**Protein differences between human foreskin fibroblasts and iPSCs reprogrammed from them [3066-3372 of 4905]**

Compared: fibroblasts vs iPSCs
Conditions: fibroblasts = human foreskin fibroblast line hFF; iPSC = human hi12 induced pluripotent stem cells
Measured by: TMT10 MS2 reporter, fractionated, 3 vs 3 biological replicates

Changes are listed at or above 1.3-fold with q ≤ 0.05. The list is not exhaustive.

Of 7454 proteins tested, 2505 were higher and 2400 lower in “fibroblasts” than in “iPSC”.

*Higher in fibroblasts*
GMPPA	2×, 3/3 agree
PHLDB1	2×, 3/3 agree
MKRN2	2×, 3/3 agree
MAPK12	2×, 3/3 agree
ZFYVE21	2×, 3/3 agree
E7EVH7 – Kinesin light chain	2×, 3/3 agree
VAPA	2×, 3/3 agree
OXSR1	2×, 3/3 agree
SLC38A10	2×, 3/3 agree
RER1	2×, 3/3 agree
MYO1E	2×, 3/3 agree
RAB1A	2×, 3/3 agree
PXDN	2×, 3/3 agree
GCAT	2×, 3/3 agree
RUSF1	2×, 3/3 agree
THTPA	2×, 3/3 agree
ZFP36L2	2×, 3/3 agree
CAB39	2×, 3/3 agree
PFKL	2×, 3/3 agree
ZNF148	2×, 3/3 agree
EEFSEC	2×, 3/3 agree
PPP1R12C	2×, 3/3 agree
RNF213	2×, 3/3 agree
JAM3	2×, 3/3 agree
WFS1	2×, 3/3 agree
FCHSD1	2×, 3/3 agree
PALM	2×, 3/3 agree
RHOA	2×, 3/3 agree
ACOX1	2×, 3/3 agree
RABGGTA	2×, 3/3 agree
WDR1	2×, 3/3 agree
FRMD4A	2×, 3/3 agree
DCTN5	2×, 3/3 agree
LRCH1	2×, 3/3 agree
COG7	2×, 3/3 agree
GOLIM4	2×, 3/3 agree
CARS1	2×, 3/3 agree
FAM8A1	2×, 3/3 agree
ACTC1	2×, 3/3 agree
IKBKB	2×, 3/3 agree
GK/GK3	2×, 3/3 agree
PPP2R3A	2×, 3/3 agree
STX5	2×, 3/3 agree
EHD4	2×, 3/3 agree
EXOG	2×, 3/3 agree
RIC8A	2×, 3/3 agree
GPX7	1.9×, 3/3 agree
ADAM10	1.9×, 3/3 agree
CDIPT	1.9×, 3/3 agree
ACAT1	1.9×, 3/3 agree
OCRL	1.9×, 3/3 agree
OSCP1	1.9×, 3/3 agree
ARFRP1	1.9×, 3/3 agree
RMC1	1.9×, 3/3 agree
ARMCX3	1.9×, 3/3 agree
GARS1	1.9×, 3/3 agree
MICALL1	1.9×, 3/3 agree
RP2	1.9×, 3/3 agree
SPR	1.9×, 3/3 agree
SNTB1	1.9×, 3/3 agree
PBXIP1	1.9×, 3/3 agree
NECTIN3	1.9×, 3/3 agree
BMI1	1.9×, 3/3 agree
TMED2	1.9×, 3/3 agree
METTL18	1.9×, 3/3 agree
COX5B	1.9×, 3/3 agree
DPM3	1.9×, 3/3 agree
ARHGAP31	1.9×, 3/3 agree
GNAI2	1.9×, 3/3 agree
SH3RF1	1.9×, 3/3 agree
GNG2	1.9×, 3/3 agree
COPA	1.9×, 3/3 agree
STK3	1.9×, 3/3 agree
RAB35	1.9×, 3/3 agree
MANF	1.9×, 3/3 agree
RMND5B	1.9×, 3/3 agree
VPS8	1.9×, 3/3 agree
EIF4EBP1	1.9×, 3/3 agree
PPP1R12A	1.9×, 3/3 agree
GALNT4	1.9×, 3/3 agree
PEPD	1.9×, 3/3 agree
YIPF4	1.9×, 3/3 agree
MAP3K2	1.9×, 3/3 agree
KALRN	1.9×, 3/3 agree
PI4KA	1.9×, 3/3 agree
KTN1	1.9×, 3/3 agree
BPGM	1.9×, 3/3 agree
CCDC25	1.9×, 3/3 agree
CPD	1.9×, 3/3 agree
GCLM	1.9×, 3/3 agree
VPS16	1.9×, 3/3 agree
WARS1	1.9×, 3/3 agree
ESD	1.9×, 3/3 agree
MEMO1	1.9×, 3/3 agree
ACE	1.9×, 3/3 agree
CAPG	1.9×, 3/3 agree
LARP7	1.9×, 3/3 agree
ERGIC3	1.9×, 3/3 agree
LAMTOR1	1.9×, 3/3 agree
CPNE3	1.9×, 3/3 agree
MGMT	1.9×, 3/3 agree
CLTC	1.9×, 3/3 agree
ATP6V1H	1.9×, 3/3 agree
GREB1L	1.9×, 3/3 agree
ACTB	1.9×, 3/3 agree
CIC	1.9×, 3/3 agree
TRIP4	1.9×, 3/3 agree
PGM3	1.9×, 3/3 agree
RUFY1	1.9×, 3/3 agree
IFT57	1.9×, 3/3 agree
MBOAT2	1.9×, 3/3 agree
GALNT2	1.9×, 3/3 agree
RALGPS2	1.9×, 3/3 agree
SDF2L1	1.9×, 3/3 agree
ERCC4	1.9×, 3/3 agree
EXOC8	1.9×, 3/3 agree
MAPK14	1.9×, 3/3 agree
ARB2A	1.9×, 3/3 agree
TCP11L1	1.9×, 3/3 agree
DNAJB11	1.9×, 3/3 agree
GALE	1.9×, 3/3 agree
PTP4A2	1.9×, 3/3 agree
SEPTIN7	1.9×, 3/3 agree
PNPO	1.9×, 3/3 agree
MICOS10	1.9×, 3/3 agree
ZFTRAF1	1.9×, 3/3 agree
CDC42BPB	1.9×, 3/3 agree
RABEP1	1.9×, 3/3 agree
MAN2B1	1.9×, 3/3 agree
GPX1	1.9×, 3/3 agree
PLGRKT	1.9×, 3/3 agree
ETFDH	1.9×, 3/3 agree
MBLAC2	1.9×, 3/3 agree
USP47	1.9×, 3/3 agree
ANKRD52	1.9×, 3/3 agree
ATP6V1F	1.9×, 3/3 agree
PLS3	1.9×, 3/3 agree
SELENBP1	1.9×, 3/3 agree
DNAJC25	1.9×, 3/3 agree
RTCA	1.9×, 3/3 agree
DPAGT1	1.9×, 3/3 agree
MICU2	1.9×, 3/3 agree
SLC41A3/SLC41A1/SLC41A2	1.9×, 3/3 agree
AKT2	1.9×, 3/3 agree
RECQL	1.9×, 3/3 agree
DYNC1LI2	1.9×, 3/3 agree
ZSWIM8	1.9×, 3/3 agree
SLC9A1	1.9×, 3/3 agree
PYROXD1	1.9×, 3/3 agree
GORASP2	1.9×, 3/3 agree
KHNYN	1.9×, 3/3 agree
AP2M1	1.9×, 3/3 agree
CLCC1	1.9×, 3/3 agree

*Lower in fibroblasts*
PJA2	1.7×, 3/3 agree
MRGBP	1.7×, 3/3 agree
RRP15	1.7×, 3/3 agree
BRD4	1.7×, 3/3 agree
CBLL1	1.7×, 3/3 agree
PTBP3	1.7×, 3/3 agree
CD2AP	1.7×, 3/3 agree
PABPC4	1.7×, 3/3 agree
SPINDOC	1.7×, 3/3 agree
SRSF11	1.7×, 3/3 agree
NOTCH3	1.7×, 3/3 agree
GOLPH3L	1.7×, 3/3 agree
CBL	1.7×, 3/3 agree
ZGPAT	1.7×, 3/3 agree
RPS19BP1	1.7×, 3/3 agree
RPS27	1.7×, 3/3 agree
LGALS3BP	1.7×, 3/3 agree
DCAF1	1.7×, 3/3 agree
RNF138	1.7×, 3/3 agree
CEBPG	1.7×, 3/3 agree
RPUSD2	1.7×, 3/3 agree
SETMAR	1.6×, 3/3 agree
CES2	1.6×, 3/3 agree
NAT10	1.6×, 3/3 agree
AKAP8L	1.6×, 3/3 agree
CNOT2	1.6×, 3/3 agree
LARP1B	1.6×, 3/3 agree
GTF3C3	1.6×, 3/3 agree
BAZ2B	1.6×, 3/3 agree
ZC3H14	1.6×, 3/3 agree
KIF3C	1.6×, 3/3 agree
SHPK	1.6×, 3/3 agree
PCM1	1.6×, 3/3 agree
DHX40	1.6×, 3/3 agree
MEX3A	1.6×, 3/3 agree
PELP1	1.6×, 3/3 agree
SLC39A14	1.6×, 3/3 agree
NUP50	1.6×, 3/3 agree
RBM19	1.6×, 3/3 agree
PPP2R3B	1.6×, 3/3 agree
ASH2L	1.6×, 3/3 agree
SPAG7	1.6×, 3/3 agree
WDR36	1.6×, 3/3 agree
IQSEC2	1.6×, 3/3 agree
FREM2	1.6×, 3/3 agree
KDM5C	1.6×, 3/3 agree
ZFP64	1.6×, 3/3 agree
TSR3	1.6×, 3/3 agree
TJP2	1.6×, 3/3 agree
RPAP3	1.6×, 3/3 agree
SORD	1.6×, 3/3 agree
WBP11	1.6×, 3/3 agree
KNL1	1.6×, 3/3 agree
HMBS	1.6×, 3/3 agree
TRA2A	1.6×, 3/3 agree
NOP14	1.6×, 3/3 agree
DDI2	1.6×, 3/3 agree
PHB1	1.6×, 3/3 agree
FDPS	1.6×, 3/3 agree
TRMT44	1.6×, 3/3 agree
POLR2I	1.6×, 3/3 agree
HAUS2	1.6×, 3/3 agree
ARID2	1.6×, 3/3 agree
POLR1D	1.6×, 3/3 agree
RIOX2	1.6×, 3/3 agree
POP7	1.6×, 3/3 agree
NOL4L/NOL4	1.6×, 3/3 agree
CHD1L	1.6×, 3/3 agree
ALKBH7	1.6×, 3/3 agree
PAXBP1	1.6×, 3/3 agree
HDHD2	1.6×, 3/3 agree
RIOK1	1.6×, 3/3 agree
SRSF3	1.6×, 3/3 agree
NIPSNAP1	1.6×, 3/3 agree
KRR1	1.6×, 3/3 agree
MYH10	1.6×, 3/3 agree
MFAP1	1.6×, 3/3 agree
HSPA8	1.6×, 3/3 agree
CDC37L1	1.6×, 3/3 agree
RPRD2	1.6×, 3/3 agree
TTF1	1.6×, 3/3 agree
PRKD2	1.6×, 3/3 agree
BRIP1	1.6×, 3/3 agree
RSRC1	1.6×, 3/3 agree
RSF1	1.6×, 3/3 agree
HLTF	1.6×, 3/3 agree
ZNF3	1.6×, 3/3 agree
ENTPD6	1.6×, 3/3 agree
CCDC51	1.6×, 3/3 agree
PRMT3	1.6×, 3/3 agree
GDPD1	1.6×, 3/3 agree
CSTF2T	1.6×, 3/3 agree
GSPT2	1.6×, 3/3 agree
DGCR8	1.6×, 3/3 agree
HTATIP2	1.6×, 3/3 agree
CCDC86	1.6×, 3/3 agree
PABPC1/PABPC3	1.6×, 3/3 agree
NGDN	1.6×, 3/3 agree
RFC5	1.6×, 3/3 agree
IFRD1	1.6×, 3/3 agree
ARFGEF1	1.6×, 3/3 agree
SCO1	1.6×, 3/3 agree
RBMX2	1.6×, 3/3 agree
NKIRAS2	1.6×, 3/3 agree
ZCCHC8	1.6×, 3/3 agree
NT5C3B	1.6×, 3/3 agree
PCNA	1.6×, 3/3 agree
SUPT5H	1.6×, 3/3 agree
HNRNPAB	1.6×, 3/3 agree
POLR2D	1.6×, 3/3 agree
CCT2	1.6×, 3/3 agree
BCL7A	1.6×, 3/3 agree
MED11	1.6×, 3/3 agree
IST1	1.6×, 3/3 agree
ISCA2	1.6×, 3/3 agree
GMPS	1.6×, 3/3 agree
WDR5	1.6×, 3/3 agree
MRPL44	1.6×, 3/3 agree
RFC2	1.6×, 3/3 agree
TASOR2	1.6×, 3/3 agree
PIR	1.6×, 3/3 agree
MAGED2	1.6×, 3/3 agree
TMEM209	1.6×, 3/3 agree
DSN1	1.6×, 3/3 agree
PMS2	1.6×, 3/3 agree
PUS1	1.6×, 3/3 agree
PRPF38B	1.6×, 3/3 agree
PRPF40A	1.6×, 3/3 agree
CAMSAP1	1.6×, 3/3 agree
SUDS3	1.6×, 3/3 agree
GTPBP1	1.6×, 3/3 agree
LMNB1	1.6×, 3/3 agree
JPT2	1.6×, 3/3 agree
H2AZ2/H2AZ1	1.6×, 3/3 agree
DKC1	1.6×, 3/3 agree
RSBN1L	1.6×, 3/3 agree
DDX41	1.6×, 3/3 agree
TRIM13	1.6×, 3/3 agree
CERS1	1.6×, 3/3 agree
ANKRD17	1.6×, 3/3 agree
PPP4R3A	1.6×, 3/3 agree
LARP4	1.6×, 3/3 agree
DHX35	1.6×, 3/3 agree
SIPA1L2	1.6×, 3/3 agree
DHX57	1.6×, 3/3 agree
RRP9	1.6×, 3/3 agree
OCIAD1	1.6×, 3/3 agree
NOP58	1.6×, 3/3 agree
MVD	1.6×, 3/3 agree
TELO2	1.6×, 3/3 agree
DDX56	1.6×, 3/3 agree
MRPL49	1.6×, 3/3 agree
NSL1	1.6×, 3/3 agree
RAD1	1.6×, 3/3 agree